== APZ42_025210 – Coatomer subunit zeta, Daphnia magna ==

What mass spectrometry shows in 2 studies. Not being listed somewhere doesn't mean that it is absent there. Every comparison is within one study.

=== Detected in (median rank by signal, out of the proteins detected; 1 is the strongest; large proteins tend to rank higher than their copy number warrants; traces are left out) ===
• gut — #780 of 5000 (1 study)
• whole body — #1000 of 4400 (1 study)
• whole organism — #1400 of 2300 (1 study)